# Xin actin-binding repeat-containing protein 2 (Xirp2) in Rattus norvegicus [Q71LX6]

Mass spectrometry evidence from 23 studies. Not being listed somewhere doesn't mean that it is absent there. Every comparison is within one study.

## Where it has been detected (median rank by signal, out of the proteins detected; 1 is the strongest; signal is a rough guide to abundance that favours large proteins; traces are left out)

- cultured neuronal cells; rank 160 of 6300 (1 study)
- right ventricle; rank 300 of 1000 (1 study)
- heart left ventricle; rank 700 of 3300 (4 studies, 100 to 1700)
- heart; rank 1000 of 4100 (10 studies, middle half 610 to 1600)
- heart ventricle; rank 790 of 2100 (1 study)
- atrial cardiomyocytes; rank 1400 of 4400 (1 study)
- cardiomyocyte-neuron co-culture; rank 1400 of 2500 (1 study)
- INS-1 832/13 cells; rank 2200 of 3200 (1 study)
- right atrium; rank 3100 of 5700 (1 study)
- left atrium; rank 3500 of 5600 (1 study)

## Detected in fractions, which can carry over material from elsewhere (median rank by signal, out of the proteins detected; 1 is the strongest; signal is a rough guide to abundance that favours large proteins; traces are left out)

- cultured neuronal cells, culture medium; rank 150 of 2900 (1 study)

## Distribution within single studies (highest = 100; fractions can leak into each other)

- right atrium 100, left atrium 83, right ventricle 24, left ventricle 15

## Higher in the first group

- heart tissue of rats; myocardial infarction vs sham operation, 15 days after operation: quantified only in MI day 15 (n=3)
- heart tissue of rats; 15 days vs day of myocardial infarction, untreated: quantified only in MI day 15 (n=3)
- ventricular heart tissue of 3-week-old rats; Rbm20 knockout vs wild type: 2.7-fold (n=8)

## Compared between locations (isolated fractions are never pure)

- femoral bone tissue of rats; defect callus with scaffold vs contralateral bone, diabetic rats, 21 days: 1.4-fold lower (n=4)
- heart tissue of rats; left atrium vs left ventricle: 4.4-fold higher (n=3)
- heart tissue of rats; right atrium vs right ventricle: 4.2-fold higher (n=3)